Title: SC35 (Serine/arginine-rich splicing factor SC35), Arabidopsis thaliana

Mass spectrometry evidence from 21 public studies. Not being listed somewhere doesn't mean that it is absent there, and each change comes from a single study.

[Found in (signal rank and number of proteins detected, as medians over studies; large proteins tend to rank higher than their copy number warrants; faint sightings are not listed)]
root	no. 1400 of 6200 (4 studies, 800 to 2000)
cultured cells	no. 1300 of 3500 (3 studies, 930 to 2400)
mature pollen	no. 1500 of 3700 (1 study)
seedling	no. 2200 of 4800 (6 studies, 1700 to 3200)
seed	no. 2900 of 7800 (1 study)

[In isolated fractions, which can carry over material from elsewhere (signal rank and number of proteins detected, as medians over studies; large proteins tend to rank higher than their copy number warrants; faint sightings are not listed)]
cultured cells, clathrin-coated vesicles	no. 1000 of 3400 (1 study)

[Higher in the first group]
pNHP1 line vs wild type, in leaves of 28-day-old Arabidopsis thaliana plants: quantified only in pNHP1 (n=3)
pNHP2 line vs wild type, in leaves of 28-day-old Arabidopsis thaliana plants: quantified only in pNHP2 (n=3)

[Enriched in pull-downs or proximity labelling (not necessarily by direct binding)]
AtGRP7 RNA-bait pull-down vs empty beads, in pull-downs with beads from nucleoplasmic protein extract of Arabidopsis thaliana: 4.5-fold (n=4)
U1 snRNA pull-down vs lacZ control oligonucleotide, in formaldehyde-crosslinked seedlings of Arabidopsis thaliana, snRNA pull-downs with biotinylated antisense oligonucleotides: quantified only in U1 snRNA (n=3)
ACINUS-TurboID vs TurboID-YFP control, in streptavidin pull-downs from 10-day-old Arabidopsis thaliana seedlings: 12-fold (n=3)
RSB-TurboID pull-down vs YFP-TurboID control, in streptavidin pull-downs from biotin-treated Arabidopsis thaliana seedlings expressing TurboID fusions: quantified only in RSB-TD (n=3)

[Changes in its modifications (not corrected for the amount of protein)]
S220 phosphorylation (Q9FMG4): phosphate vs phosphate-starved, in Arabidopsis thaliana suspension cell cultures: 5.2-fold lower (n=4)
S263 phosphorylation (Q9FMG4): phosphate vs phosphate-starved, in Arabidopsis thaliana suspension cell cultures: 3.2-fold lower (n=4)
S269 phosphorylation (Q9FMG4): phosphate vs phosphate-starved, in Arabidopsis thaliana suspension cell cultures: 3.1-fold lower (n=4)
S296 phosphorylation (Q9FMG4): phosphate vs phosphate-starved, in Arabidopsis thaliana suspension cell cultures: 5.5-fold lower (n=4)
S296 phosphorylation (Q9FMG4): phosphate vs phosphite, in Arabidopsis thaliana suspension cell cultures: 4.6-fold lower (n=3)
Y300 phosphorylation (Q9FMG4): phosphate vs phosphate-starved, in Arabidopsis thaliana suspension cell cultures: 3.5-fold lower (n=4)